# Bacteroides thetaiotaomicron BT_1185 OmpA-related protein

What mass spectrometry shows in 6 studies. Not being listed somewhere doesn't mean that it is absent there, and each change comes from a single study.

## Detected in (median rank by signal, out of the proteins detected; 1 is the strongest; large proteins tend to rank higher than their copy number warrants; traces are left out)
  cultured cells | rank 350 of 1900 (4 studies, 300 to 600)
  cultured cells (Bacteroides thetaiotaomicron with Agathobacter rectalis) | rank 420 of 2000 (1 study)

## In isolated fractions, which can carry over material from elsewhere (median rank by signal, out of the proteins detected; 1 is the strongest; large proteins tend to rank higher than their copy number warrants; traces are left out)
  cultured cells, membranes | rank 100 of 3200 (1 study)
  cultured cells, outer membrane vesicles | rank 100 of 760 (1 study)

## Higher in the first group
  glucose-6-phosphate dehydrogenase (BT1221) deletion vs wild type — outer membrane vesicles from cultures of Bacteroides thetaiotaomicron VPI-5482 — 2.6-fold (n=5)

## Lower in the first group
  mucin vs glucose as sole carbon source — Bacteroides thetaiotaomicron VPI-5482 cultures in minimal medium — 1.6-fold (n=3)
  soy protein vs glucose as sole carbon source — Bacteroides thetaiotaomicron VPI-5482 cultures in minimal medium — 2-fold (n=3)
  yeast protein vs glucose as sole carbon source — Bacteroides thetaiotaomicron VPI-5482 cultures in minimal medium — 2-fold (n=3)
  bamH deletion vs wild type — total membrane fraction of Bacteroides thetaiotaomicron VPI-5482 cultured anaerobically in rich medium — 1.5-fold (n=3)
  BT1221 (G6PDH) deletion vs wild type — whole cells of Bacteroides thetaiotaomicron VPI-5482 — 3.1-fold (n=6)